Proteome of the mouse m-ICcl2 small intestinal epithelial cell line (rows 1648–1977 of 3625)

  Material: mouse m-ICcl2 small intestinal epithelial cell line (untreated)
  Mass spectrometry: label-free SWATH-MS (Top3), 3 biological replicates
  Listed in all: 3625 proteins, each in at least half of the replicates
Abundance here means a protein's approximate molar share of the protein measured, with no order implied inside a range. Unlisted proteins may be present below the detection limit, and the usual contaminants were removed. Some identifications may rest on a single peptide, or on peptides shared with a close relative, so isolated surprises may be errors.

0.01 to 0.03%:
  Alanyl-tRNA editing protein Aarsd1 (Aarsd1)
  Acetyl-CoA carboxylase 1 (Acaca)
  Isobutyryl-CoA dehydrogenase, mitochondrial (Acad8)
  Golgi resident protein GCP60 (Acbd3)
  Acyl-CoA-binding domain-containing protein 5 (Acbd5)
  Acyl-coenzyme A thioesterase 8 (Acot8)
  Long-chain-fatty-acid--CoA ligase 1 (Acsl1)
  Acetyl-coenzyme A synthetase, cytoplasmic (Acss2)
  N-acyl-aromatic-L-amino acid amidohydrolase (carboxylate-forming) (Acy3)
  Alpha-adducin (Add1)
  Gamma-adducin (Add3)
  ADP-dependent glucokinase (Adpgk)
  S-adenosylhomocysteine hydrolase-like protein 1 (Ahcyl1)
  AH receptor-interacting protein (Aip)
  Cytosolic 10-formyltetrahydrofolate dehydrogenase (Aldh1l1)
  Dolichyl-phosphate beta-glucosyltransferase (Alg5)
  Ankyrin repeat domain-containing protein 17 (Ankrd17)
  AP-1 complex subunit sigma-1A (Ap1s1)
  Methylthioribulose-1-phosphate dehydratase (Apip)
  Adipocyte plasma membrane-associated protein (Apmap)
  Apolipoprotein B-100 (Apob)
  Arginase-2, mitochondrial (Arg2)
  Rho guanine nucleotide exchange factor 1 (Arhgef1)
  Actin-related protein 2/3 complex subunit 5-like protein (Arpc5l)
  Atlastin-3 (Atl3)
  V-type proton ATPase subunit C 1 (Atp6v1c1)
  V-type proton ATPase subunit H (Atp6v1h)
  Ataxin-7-like protein 3B (Atxn7l3b)
  BAG family molecular chaperone regulator 2 (Bag2)
  BolA-like protein 1 (Bola1)
  BolA-like protein 2 (Bola2)
  Transcription factor BTF3 (Btf3)
  Protein BUD31 homolog (Bud31)
  Calcium-binding protein 39 (Cab39)
  Voltage-dependent L-type calcium channel subunit alpha-1S (Cacna1s)
  Calcium-regulated heat stable protein 1 (Carhsp1)
  Caveolin-1 (Cav1)
  Coiled-coil domain-containing protein 22 (Ccdc22)
  CD63 antigen (Cd63)
  Parafibromin (Cdc73)
  Charged multivesicular body protein 3 (Chmp3)
  Charged multivesicular body protein 4b (Chmp4b)
  Cysteine and histidine-rich domain-containing protein 1 (Chordc1)
  Creatine kinase B-type (Ckb)
  Calcium-activated chloride channel regulator 4A (Clca4a)
  Chloride intracellular channel protein 5 (Clic5)
  Clustered mitochondria protein homolog (Cluh)
  N-acylneuraminate cytidylyltransferase (Cmas)
  Protein cornichon homolog 4 (Cnih4)
  Calponin-2 (Cnn2)
  CCR4-NOT transcription complex subunit 1 (Cnot1)
  Collagen alpha-4(VI) chain (Col6a4)
  COMM domain-containing protein 3 (Commd3)
  COP9 signalosome complex subunit 5 (Cops5)
  Ubiquinone biosynthesis protein COQ9, mitochondrial (Coq9)
  Cytochrome c oxidase copper chaperone (Cox17)
  Copine-3 (Cpne3)
  Cleavage and polyadenylation specificity factor subunit 3 (Cpsf3)
  Quinone oxidoreductase-like protein 1 (Cryzl1)
  Cysteine and glycine-rich protein 1 (Csrp1)
  Cystathionine gamma-lyase (Cth)
  Small ribosomal subunit protein mS29 (Dap3)
  Decorin (Dcn)
  Dynactin subunit 4 (Dctn4)
  D-glutamate cyclase, mitochondrial (Dglucy)
  Exosome complex exonuclease RRP44 (Dis3)
  Disks large homolog 1 (Dlg1)
  DnaJ homolog subfamily B member 1 (Dnajb1)
  DnaJ homolog subfamily C member 11 (Dnajc11)
  DnaJ homolog subfamily C member 7 (Dnajc7)
  5-hydroxymethyl-dUMP N-hydrolase (Dnph1)
  Dipeptidyl peptidase 4 (Dpp4)
  Developmentally-regulated GTP-binding protein 2 (Drg2)
  Ethylmalonyl-CoA decarboxylase (Echdc1)
  Endothelial differentiation-related factor 1 (Edf1)
  Endoplasmic reticulum membrane protein complex subunit 7 (Emc7)
  ER membrane protein complex subunit 8 (Emc8)
  EMILIN-1 (Emilin1)
  Transcription and mRNA export factor ENY2 (Eny2)
  Band 4.1-like protein 2 (Epb41l2)
  Band 4.1-like protein 3 (Epb41l3)
  Mammalian ependymin-related protein 1 (Epdr1)
  Endoplasmic reticulum metallopeptidase 1 (Ermp1)
  Extended synaptotagmin-2 (Esyt2)
  Exosome complex component RRP4 (Exosc2)
  Exosome complex component RRP45 (Exosc9)
  Protein FAM3C (Fam3c)
  Filamin-binding LIM protein 1 (Fblim1)
  Fructose-1,6-bisphosphatase isozyme 2 (Fbp2)
  Four and a half LIM domains protein 3 (Fhl3)
  Cyclin-G-associated kinase (Gak)
  GRB10-interacting GYF protein 2 (Gigyf2)
  Beta-galactosidase (Glb1)
  Glutaredoxin-1 (Glrx)
  Mannose-1-phosphate guanylyltransferase regulatory subunit alpha (Gmppa)
  Retinoic acid-induced protein 3 (Gprc5a)
  Transcription initiation factor IIB (Gtf2b)
  Histone H1.3 (H1-3)
  Holocytochrome c-type synthase (Hccs)
  Protein deacetylase HDAC6 (Hdac6)
  Beta-hexosaminidase subunit alpha (Hexa)
  Protein HGH1 homolog (Hgh1)
  Heme oxygenase 2 (Hmox2)
  Heat shock factor-binding protein 1 (Hsbp1)
  17S U2 SnRNP complex component HTATSF1 (Htatsf1)
  Serine protease HTRA2, mitochondrial (Htra2)
  E3 ubiquitin-protein ligase HUWE1 (Huwe1)
  Gamma-interferon-inducible lysosomal thiol reductase (Ifi30)
  2-hydroxyacyl-CoA lyase 2 (Ilvbl)
  Integrin alpha-V (Itgav)
  Laminin subunit alpha-5 (Lama5)
  Ragulator complex protein LAMTOR3 (Lamtor3)
  Ragulator complex protein LAMTOR5 (Lamtor5)
  Leucine-rich repeat-containing protein 40 (Lrrc40)
  Leucine-rich repeat flightless-interacting protein 1 (Lrrfip1)
  U6 snRNA-associated Sm-like protein LSm7 (Lsm7)
  Lumican (Lum)
  Core histone macro-H2A.2 (Macroh2a2)
  Epididymis-specific alpha-mannosidase (Man2b2)
  Amine oxidase [flavin-containing] A (Maoa)
  LRP chaperone MESD (Mesd)
  Protein MIX23 (Mix23)
  Proliferation marker protein Ki-67 (Mki67)
  MOB-like protein phocein (Mob4)
  Mannose-P-dolichol utilization defect 1 protein (Mpdu1)
  55 kDa erythrocyte membrane protein (Mpp1)
  Large ribosomal subunit protein mL37 (Mrpl37)
  Large ribosomal subunit protein mL39 (Mrpl39)
  Large ribosomal subunit protein uL4m (Mrpl4)
  Large ribosomal subunit protein mL40 (Mrpl40)
  Large ribosomal subunit protein mL43 (Mrpl43)
  Large ribosomal subunit protein mL50 (Mrpl50)
  Small ribosomal subunit protein uS15m (Mrps15)
  Small ribosomal subunit protein uS7m (Mrps7)
  Small ribosomal subunit protein uS9m (Mrps9)
  Diphosphomevalonate decarboxylase (Mvd)
  Myeloid-associated differentiation marker (Myadm)
  c-Myc-binding protein (Mycbp)
  Myosin-10 (Myh10)
  Myosin light chain kinase, smooth muscle (Mylk)
  ATP-dependent (S)-NAD(P)H-hydrate dehydratase (Naxd)
  Condensin complex subunit 1 (Ncapd2)
  Neutral cholesterol ester hydrolase 1 (Nceh1)
  Nck-associated protein 1 (Nckap1)
  NADH dehydrogenase [ubiquinone] 1 alpha subcomplex subunit 2 (Ndufa2)
  NADH dehydrogenase [ubiquinone] 1 alpha subcomplex subunit 6 (Ndufa6)
  NADH dehydrogenase [ubiquinone] 1 alpha subcomplex subunit 7 (Ndufa7)
  NADH dehydrogenase [ubiquinone] iron-sulfur protein 4, mitochondrial (Ndufs4)
  NADH dehydrogenase [ubiquinone] iron-sulfur protein 5 (Ndufs5)
  Nebulette (Nebl)
  Nidogen-2 (Nid2)
  NIF3-like protein 1 (Nif3l1)
  Protein NipSnap homolog 3B (Nipsnap3b)
  Omega-amidase NIT2 (Nit2)
  Nuclear protein localization protein 4 homolog (Nploc4)
  NAD(P)H dehydrogenase [quinone] 1 (Nqo1)
  Cytosolic purine 5'-nucleotidase (Nt5c2)
  7-methylguanosine phosphate-specific 5'-nucleotidase (Nt5c3b)
  Nuclear ubiquitous casein and cyclin-dependent kinase substrate 1 (Nucks1)
  Nuclear pore complex protein Nup107 (Nup107)
  Nucleoporin NUP35 (Nup35)
  Nuclear pore glycoprotein p62 (Nup62)
  Nuclear RNA export factor 1 (Nxf1)
  Dynamin-like GTPase OPA1, mitochondrial (Opa1)
  tRNA N6-adenosine threonylcarbamoyltransferase (Osgep)
  Polyadenylate-binding protein-interacting protein 1 (Paip1)
  Ethanolamine-phosphate cytidylyltransferase (Pcyt2)
  Phosducin-like protein 3 (Pdcl3)
  Pyruvate dehydrogenase protein X component, mitochondrial (Pdhx)
  Peroxisomal trans-2-enoyl-CoA reductase (Pecr)
  Prefoldin subunit 1 (Pfdn1)
  ATP-dependent 6-phosphofructokinase, muscle type (Pfkm)
  GPI inositol-deacylase (Pgap1)
  GPI-anchor transamidase component PIGS (Pigs)
  Phosphatidylinositol transfer protein beta isoform (Pitpnb)
  Protein PML (Pml)
  Polyribonucleotide nucleotidyltransferase 1, mitochondrial (Pnpt1)
  DNA polymerase delta subunit 2 (Pold2)
  Polymerase delta-interacting protein 3 (Poldip3)
  DNA-directed RNA polymerases I and III subunit RPAC1 (Polr1c)
  DNA-directed RNA polymerase II subunit RPB1 (Polr2a)
  Inorganic pyrophosphatase 2, mitochondrial (Ppa2)
  Periplakin (Ppl)
  Serine/threonine-protein phosphatase 2A catalytic subunit alpha isoform (Ppp2ca)
  Serine/threonine-protein phosphatase 2A 56 kDa regulatory subunit gamma isoform (Ppp2r5c)
  Serine/threonine-protein phosphatase 4 regulatory subunit 2 (Ppp4r2)
  Guanine nucleotide-exchange factor SEC12 (Preb)
  Protein kinase C delta type (Prkcd)
  U4/U6 small nuclear ribonucleoprotein Prp4 (Prpf4)
  Phosphoribosyl pyrophosphate synthase-associated protein 1 (Prpsap1)
  Protein PRRC2C (Prrc2c)
  Proteasome assembly chaperone 1 (Psmg1)
  Small ribosomal subunit protein mS39 (Ptcd3)
  Prostaglandin reductase 2 (Ptgr2)
  Prostaglandin reductase-3 (Ptgr3)
  Prothymosin alpha (Ptma)
  Pumilio homolog 3 (Pum3)
  Transcriptional activator protein Pur-alpha (Pura)
  Periodic tryptophan protein 2 homolog (Pwp2)
  Pyrroline-5-carboxylate reductase 2 (Pycr2)
  Ester hydrolase C11orf54 homolog (Q91V76)
  Splicing factor 45 (Rbm17)
  Radixin (Rdx)
  Replication factor C subunit 3 (Rfc3)
  Rho-related GTP-binding protein RhoC (Rhoc)
  mRNA cap guanine-N(7) methyltransferase (Rnmt)
  Ribulose-phosphate 3-epimerase (Rpe)
  Ribosomal protein S6 kinase alpha-3 (Rps6ka3)
  Ribosomal RNA processing protein 1 homolog A (Rrp1)
  Scaffold attachment factor B1 (Safb)
  Histone deacetylase complex subunit SAP18 (Sap18)
  Protein scribble homolog (Scrib)
  Secernin-2 (Scrn2)
  Protein transport protein Sec23A (Sec23a)
  Translocation protein SEC62 (Sec62)
  Selenide, water dikinase 1 (Sephs1)
  Sideroflexin-3 (Sfxn3)
  Sphingosine-1-phosphate lyase 1 (Sgpl1)
  Electrogenic aspartate/glutamate antiporter SLC25A13, mitochondrial (Slc25a13)
  Large neutral amino acids transporter small subunit 1 (Slc7a5)
  Sarcolemmal membrane-associated protein (Slmap)
  SWI/SNF-related matrix-associated actin-dependent regulator of chromatin subfamily A member 4 (Smarca4)
  SWI/SNF complex subunit SMARCC2 (Smarcc2)
  Smoothelin (Smtn)
  Small nuclear ribonucleoprotein F (Snrpf)
  Sorting nexin-4 (Snx4)
  SPRY domain-containing protein 4 (Spryd4)
  Sulfide:quinone oxidoreductase, mitochondrial (Sqor)
  Sequestosome-1 (Sqstm1)
  Signal recognition particle receptor subunit beta (Srprb)
  Serine/arginine repetitive matrix protein 1 (Srrm1)
  Single-stranded DNA-binding protein, mitochondrial (Ssbp1)
  Translocon-associated protein subunit gamma (Ssr3)
  E3 ubiquitin-protein ligase CHIP (Stub1)
  Symplekin (Sympk)
  Synaptopodin-2 (Synpo2)
  Threonine--tRNA ligase 2, cytoplasmic (Tars3)
  Transducin beta-like protein 3 (Tbl3)
  FAST kinase domain-containing protein 4 (Tbrg4)
  Mitochondrial import inner membrane translocase subunit Tim23 (Timm23)
  Protein disulfide-isomerase TMX3 (Tmx3)
  182 kDa tankyrase-1-binding protein (Tnks1bp1)
  E3 ubiquitin/ISG15 ligase TRIM25 (Trim25)
  Cdc42-interacting protein 4 (Trip10)
  Translin-associated protein X (Tsnax)
  Pre-rRNA-processing protein TSR1 homolog (Tsr1)
  Ubiquitin-conjugating enzyme E2 G2 (Ube2g2)
  Ubiquilin-2 (Ubqln2)
  E3 ubiquitin-protein ligase UBR4 (Ubr4)
  Uridine-cytidine kinase 2 (Uck2)
  E3 UFM1-protein ligase 1 (Ufl1)
  Ubiquitin-fold modifier 1 (Ufm1)
  Vacuolar protein sorting-associated protein 26B (Vps26b)
  Vacuolar protein sorting-associated protein 28 homolog (Vps28)
  Serine/threonine-protein kinase VRK1 (Vrk1)
  Actin nucleation-promoting factor WASL (Wasl)
  WD repeat-containing protein 74 (Wdr74)
  Xanthine dehydrogenase/oxidase (Xdh)
  Xaa-Pro aminopeptidase 2 (Xpnpep2)
  Exportin-T (Xpot)
  Zinc finger CCCH-type antiviral protein 1 (Zc3hav1)
  Zinc finger Ran-binding domain-containing protein 2 (Zranb2)

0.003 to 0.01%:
  Broad substrate specificity ATP-binding cassette transporter ABCG2 (Abcg2)
  Short/branched chain specific acyl-CoA dehydrogenase, mitochondrial (Acadsb)
  Fructose-bisphosphate aldolase C (Aldoc)
  MICOS complex subunit Mic26 (Apoo)
  Rho guanine nucleotide exchange factor 16 (Arhgef16)
  BRO1 domain-containing protein BROX (Brox)
  Calmodulin-like protein 4 (Calml4)
  Caspase-1 (Casp1)
  CD151 antigen (Cd151)
  Cyclin-dependent kinase 6 (Cdk6)
  Cofilin-2 (Cfl2)
  Cytoskeleton-associated protein 4 (Ckap4)
  Collagen alpha-1(I) chain (Col1a1)
  COP9 signalosome complex subunit 7a (Cops7a)
  Cleavage stimulation factor subunit 2 (Cstf2)
  Cleavage stimulation factor subunit 3 (Cstf3)
  Protein diaphanous homolog 1 (Diaph1)
  Elongation factor-like GTPase 1 (Efl1)
  Eukaryotic translation initiation factor 1A (Eif1a)
  Fermitin family homolog 2 (Fermt2)
  Four and a half LIM domains protein 1 (Fhl1)
  2-amino-3-ketobutyrate coenzyme A ligase, mitochondrial (Gcat)
  Guanine nucleotide-binding protein G(I)/G(S)/G(O) subunit gamma-5 (Gng5)
  Golgin subfamily A member 2 (Golga2)
  Golgi reassembly-stacking protein 2 (Gorasp2)
  Glutamate-rich WD repeat-containing protein 1 (Grwd1)
  Gasdermin-D (Gsdmd)
  Glutathione S-transferase Mu 5 (Gstm5)
  Histone H3.1 (H3c1)
  Hemoglobin subunit alpha (Hba)
  3-hydroxyisobutyryl-CoA hydrolase, mitochondrial (Hibch)
  Kinectin (Ktn1)
  Galectin-9 (Lgals9)
  Putative RNA-binding protein Luc7-like 2 (Luc7l2)
  Glutathione S-transferase 3, mitochondrial (Mgst3)
  Methylmalonyl-CoA mutase, mitochondrial (Mmut)
  Putative helicase MOV-10 (Mov10)
  Large ribosomal subunit protein mL62 (Mrpl58)
  Unconventional myosin-Id (Myo1d)
  NADH dehydrogenase [ubiquinone] iron-sulfur protein 6, mitochondrial (Ndufs6)
  Serine/threonine-protein kinase Nek7 (Nek7)
  Glycylpeptide N-tetradecanoyltransferase 2 (Nmt2)
  Cytosolic Fe-S cluster assembly factor NUBP2 (Nubp2)
  Alpha-parvin (Parva)
  Phosphomannomutase 2 (Pmm2)
  Bifunctional polynucleotide phosphatase/kinase (Pnkp)
  DNA-directed RNA polymerase II subunit RPB3 (Polr2c)
  Phosphoribosyl pyrophosphate synthase-associated protein 2 (Prpsap2)
  Ras-related protein Rab-8A (Rab8a)
  Ras-related protein Ral-A (Rala)
  RB1-inducible coiled-coil protein 1 (Rb1cc1)
  Reactive oxygen species modulator 1 (Romo1)
  U3 small nucleolar RNA-interacting protein 2 (Rrp9)
  Succinate dehydrogenase cytochrome b560 subunit, mitochondrial (Sdhc)
  SEC23-interacting protein (Sec23ip)
  Translocation protein SEC63 homolog (Sec63)
  Nucleoporin SEH1 (Seh1l)
  SHC-transforming protein 1 (Shc1)
  Signal recognition particle 14 kDa protein (Srp14)
  Signal recognition particle receptor subunit alpha (Srpra)
  Signal transducing adapter molecule 1 (Stam)
  Mitochondrial import inner membrane translocase subunit Tim8 A (Timm8a1)
  Triokinase/FMN cyclase (Tkfc)
  Torsin-1A-interacting protein 2 (Tor1aip2)
  Ubiquitin-associated protein 2 (Ubap2)
  Ubiquitin-conjugating enzyme E2 Z (Ube2z)
  UDP-glucuronosyltransferase 1A1 (Ugt1a1)
  Exportin-7 (Xpo7)